# Homo sapiens DFFB – DNA fragmentation factor subunit beta

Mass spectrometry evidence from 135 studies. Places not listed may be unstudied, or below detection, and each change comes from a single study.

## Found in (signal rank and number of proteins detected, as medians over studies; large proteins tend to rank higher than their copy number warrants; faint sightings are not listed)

- QBI-293 cells — #1800 of 7000 (1 study)
- NCI-H660 cells — #2700 of 9500 (1 study)
- KM12C cells — #2400 of 6800 (1 study)
- KM12SM cells — #2400 of 6700 (1 study)
- JJN-3 cells — #2700 of 8400 (1 study)
- prostate tumor orthograft (Homo sapiens with Mus musculus) — #1600 of 3000 (1 study)
- 2-cell embryo — #2400 of 6100 (1 study)
- germinal vesicle oocytes — #2600 of 6000 (1 study)
- HL-60 cells — #2300 of 3800 (1 study)
- LNCaP cells — #3100 of 6600 (3 studies, 2800 to 3300)
- HMy2.C1R cells — #3400 of 7700 (1 study)
- KYSE-270 cells — #3600 of 8300 (1 study)
- MEG-01 cells — #3400 of 7300 (2 studies, 3400 to 3500)
- DLD-1 cells — #3800 of 8900 (3 studies, 3400 to 5900)
- HEK293 Flp-In cells — #3700 of 8400 (1 study)
- umbilical vein endothelial cells — #3300 of 6500 (1 study)
- VCaP cells — #3500 of 7100 (1 study)
- HCT116 cells — #3500 of 6700 (11 studies, middle half 3200 to 4400)
- SW1463 cells — #4000 of 8600 (1 study)
- HEK293T cells — #3600 of 6700 (18 studies, middle half 3000 to 4300)
- cultured breast cell line — #3600 of 6900 (1 study)
- induced pluripotent stem cells — #3900 of 8000 (3 studies, 3800 to 5000)
- Flp-In 293 cells — #3800 of 7700 (1 study)
- AML cells — #3300 of 5700 (1 study)
- KM12 cells — #3600 of 6700 (1 study)
- Jurkat cells — #3800 of 7100 (8 studies, middle half 2800 to 4500)
- jejunal enteroids — #3700 of 6700 (1 study)
- OCI-Ly1 cells — #4100 of 7900 (1 study)
- LS180 cells — #4800 of 11000 (1 study)
- NCI-H2030 cells — #4100 of 7900 (1 study)
- T-REx-293 cells — #4400 of 8900 (1 study)
- SK-BR-3 cells — #3500 of 5600 (1 study)
- prostate cancer cells — #4700 of 9600 (1 study)
- leukemic stem/progenitor cells — #4200 of 7800 (1 study)
- Ramos cells — #4000 of 6800 (1 study)
- Merkel cell carcinoma xenograft tumor (Homo sapiens with Mus musculus) — #5000 of 11000 (1 study)
- HEK293 cells — #4200 of 7700 (15 studies, middle half 3900 to 5000)
- PC-3 cells — #4300 of 7900 (2 studies, 3900 to 4700)
- PANC-1 cells — #4500 of 8600 (1 study)
- H441 cells — #4200 of 7600 (1 study)
- intestinal epithelial cell monolayers — #3700 of 5500 (1 study)
- naive T cells — #3600 of 5400 (1 study)
- K562 cells — #4400 of 7700 (6 studies, 2600 to 5800)
- patient-derived tumoroids — #4100 of 6600 (1 study)
- HAP1 cells — #4800 of 9000 (2 studies, 4200 to 5400)
- MOLM-13 cells — #4100 of 6600 (2 studies, 2400 to 5800)
- BT-474 cells — #4500 of 7700 (2 studies, 3700 to 5200)
- SW620 cells — #4200 of 6800 (3 studies, 3700 to 4200)
- SK-MEL-28 cells — #5300 of 11000 (1 study)
- MCF7 cells — #4500 of 7800 (1 study)
- embryonic stem cells — #4300 of 7200 (1 study)
- Ishikawa cells — #4200 of 6800 (1 study)
- NCI-H929 cells — #4800 of 8500 (1 study)
- trophectoderm-like cells — #4800 of 8600 (1 study)
- colorectal cancer organoids — #4200 of 6400 (1 study)
- blastocyst — #4000 of 5800 (1 study)
- SK-MEL-2 cells — #4800 of 8000 (1 study)
- SW480 cells — #4800 of 8200 (4 studies, 4000 to 5700)
- colon cancer cells — #4200 of 6100 (1 study)
- HT-29 cells — #5100 of 9100 (3 studies, 2600 to 5500)
- glioma stem cells — #4500 of 7000 (1 study)
- OV81.2 cells — #4600 of 7200 (1 study)
- enteroids — #4400 of 6300 (1 study)
- HT-1080 cells — #5300 of 8900 (1 study)
- OVCAR-3 cells — #5200 of 8700 (2 studies, 4600 to 5900)
- SK-MEL-147 cells — #5000 of 8000 (1 study)
- 293T cells (Homo sapiens with Severe acute respiratory syndrome coronavirus 2) — #4900 of 7600 (1 study)
- mobilized peripheral blood CD34+ cells — #5200 of 8300 (1 study)
- induced neurons — #5100 of 7600 (1 study)
- 293T cells — #5200 of 7600 (1 study)
- lymphoma cell lines — #5700 of 9100 (1 study)
- A549 cells — #5400 of 8100 (3 studies, 4600 to 5800)
- A431 cells — #5300 of 7900 (1 study)
- NCI-H1975 cells — #5400 of 7900 (1 study)
- SH-SY5Y cells — #5600 of 8400 (2 studies, 4800 to 6300)
- HepG2 cells — #5600 of 8500 (3 studies, 2200 to 5600)
- cultured cancer cells — #5600 of 8300 (1 study)
- iPSC-derived cardiomyocytes — #6500 of 11000 (1 study)
- PSN1 cells — #5900 of 8900 (1 study)
- A549 cells (Homo sapiens with Influenza A virus) — #5800 of 8600 (1 study)
- HUVEC — #5900 of 8500 (1 study)
- MDA-MB-468 cells — #7000 of 11000 (1 study)
- Huh7 cells — #7300 of 11000 (1 study)

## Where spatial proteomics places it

- nucleus — NCI-H1568 cells, NCI-H1975 cells, NCI-H2009 cells

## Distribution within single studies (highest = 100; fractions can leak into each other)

- HCC2157 cells 100, SUM185PE cells 48, MDA-MB-453 cells 43, BT-549 cells 41, down to HCC1599 cells 19
- MN-60 cells 100, BE-13 cells 86, A3 cells 79, TALL-104 cells 77, down to HPB-ALL cells 32
- KYSE-270 cells 100, SU.86.86 cells 6, COR-L24 cells 4
- Jurkat cells 100, K562 cells 46, NCI-H2030 cells 44, MCF7 cells 38, down to LPS141 cells 7
- fractions of HEK293T cells: whole 100, microsomes 51, REEP5-positive ER membrane vesicles 40

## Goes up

- 22Rv1 prostate cancer cells vs benign RWPE-1 cells, both in MEM [human 22Rv1 prostate cancer cells vs human RWPE-1 benign prostate epithelial cells]: 1.7x (n=3)
- CSC-enriched spheroids in serum-free 3D culture vs adherent parental cells in serum-containing medium [human HCT116 colorectal cancer cells]: 2.9x (n=3)
- heat shock vs control [crude chromatin fraction of human HEK293 cells]: 4.1x (n=3)
- heat shock followed by recovery vs control [crude chromatin fraction of human HEK293 cells]: 3.9x (n=3)
- hypoxia (1% O2, 1 week) vs normoxia (21% O2) [human HEK293 wild-type cells]: 1.7x (n=3)
- day 7 of neuronal induction vs undifferentiated iPSCs [human iPSC-derived cells carrying doxycycline-inducible NGN2, cultured feeder-free]: 1.6x (n=3)
- day 14 of neuronal induction vs undifferentiated iPSCs [human iPSC-derived cells carrying doxycycline-inducible NGN2, cultured feeder-free]: 1.6x (n=3)
- iPSC 201B7 vs parental dermal fibroblasts [human induced pluripotent stem cells 201B7 vs human dermal fibroblasts HDF1388 in culture]: 2.7x (n=3)
- LNCaP prostate cancer cells vs benign RWPE-1 cells, both in MEM [human LNCaP prostate cancer cells vs human RWPE-1 benign prostate epithelial cells]: 2.5x (n=3)
- DOT1L inhibitor plus EZH2 inhibitor vs DMSO [human OCI-Ly18 diffuse large B cell lymphoma cells]: 1.6x (n=4)
- radioresistant OE33R vs parental radiosensitive OE33P [human OE33 oesophageal adenocarcinoma cells]: 1.8x (n=4)
- wheldone (1 µM, 24 h) vs DMSO [human OV231 ovarian cancer cells]: 1.8x (n=3)
- 5 uM brequinar (7 days) vs DMSO [human PaTu-8902 pancreatic cancer cells]: 2.1x (n=3)
- PC3 prostate cancer cells vs benign RWPE-1 cells, both in MEM [human PC3 prostate cancer cells vs human RWPE-1 benign prostate epithelial cells]: 1.6x (n=3)
- differentiated vs undifferentiated, wild type [human SH-SY5Y neuroblastoma cells]: 2.2x (n=3)

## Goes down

- CR-1-31-B (10 nM, 36 h) vs DMSO [human A375 melanoma cells]: 2.1x (n=4)
- BRAF-inhibitor-resistant A375R vs parental A375, both DMSO-treated [BRAF-inhibitor-resistant human A375R melanoma cells selected with PLX4032 vs human A375 melanoma cells]: 1.7x (n=4)
- EBV infection (2 days) vs uninfected [primary B cells isolated from human peripheral blood and cultured]: 1.4x (n=3)
- EBV infection (4 days) vs uninfected [primary B cells isolated from human peripheral blood and cultured]: 1.4x (n=3)
- EBV infection (7 days) vs uninfected [primary B cells isolated from human peripheral blood and cultured]: 1.3x (n=3)
- EBV infection (14 days) vs uninfected [primary B cells isolated from human peripheral blood and cultured]: 1.5x (n=3)
- EBV infection (28 days) vs uninfected [primary B cells isolated from human peripheral blood and cultured]: 1.8x (n=3)
- SARS-CoV-2 infection vs mock, both vehicle-treated [primary normal human bronchial epithelial cells (NHBE) grown in culture]: quantified only in mock vehicle (n=6)
- chronic heat stress 39 °C for 4 days vs 37 °C, wild type [human HEK293T cells]: 1.8x (n=3)
- 14 days on 2D polystyrene vs day 0 [CD34-positive hematopoietic stem cells from mobilized peripheral blood of healthy donors, expanded in vitro]: 1.7x (n=4)
- 14 days on 3D PDMS scaffolds vs day 0 [CD34-positive hematopoietic stem cells from mobilized peripheral blood of healthy donors, expanded in vitro]: 1.6x (n=4)
- day 3 of neuronal differentiation vs undifferentiated iPSCs [human KOLF2.1J iPSCs differentiated into neurons in culture]: 1.9x (n=5)
- 10 nM R1881 vs ethanol vehicle [human LNCaP cells grown in charcoal-stripped serum medium]: 1.6x (n=3)
- E14 (1 µM, 18 h) vs DMSO [human MM.1S multiple myeloma cells]: 2.2x (n=4)
- day 59 duct-like organoids vs day 13 pancreatic progenitors [pancreatic cells differentiated in vitro from human embryonic stem cell line HUES8]: 1.4x (n=3)
- MZ1-resistant vs parental [human SUM159 breast cancer cells]: quantified only in parental (n=4)
- 2% DMSO vs N2B27 medium without DMSO [human naive pluripotent stem cells differentiated in 2D culture toward trophectoderm]: 1.7x

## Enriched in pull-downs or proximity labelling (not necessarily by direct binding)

- FLAG-AK2 pull-down vs empty vector pull-down, both SDA crosslinked in cells [anti-FLAG pull-downs from human 293 cells transfected with FLAG-AK2 vs anti-FLAG pull-downs from human 293 cells transfected with empty vector]: 2.1x (n=3)
- full-length MAGOH pull-down vs anti-FLAG control [anti-FLAG pull-downs from human HEK-293 cells]: quantified only in MAGOH full length (n=3)
- PSMA4-BirA* pull-down vs BirA* alone [streptavidin pull-downs from human HEK293T (Flp-In T-REx 293) cells with tetracycline-induced expression of the biotin ligase BirA*, grown with biotin]: 22x (n=4)
- PSMC2-BirA* pull-down vs BirA* alone [streptavidin pull-downs from human HEK293T (Flp-In T-REx 293) cells with tetracycline-induced expression of the biotin ligase BirA*, grown with biotin]: 120x (n=4)
- EV RNA-tagged pull-down vs control, 3 h co-incubation [RNA-binding protein pull-downs from human Jurkat T cells co-incubated with EVs from RBE cells]: quantified only in EV RNA 3 h (n=3)

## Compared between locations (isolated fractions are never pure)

- nucleus vs cytosol, resting cells [Homo sapiens CD4+ T cells]: 1.9x lower (n=3)
- membrane/organelle fraction vs cytosol, resting cells [Homo sapiens CD4+ T cells]: 1.6x lower (n=3)
- microsomes vs cell lysate [human HEK293T cells expressing cleavable epitope-tagged REEP5]: 2x lower (n=3)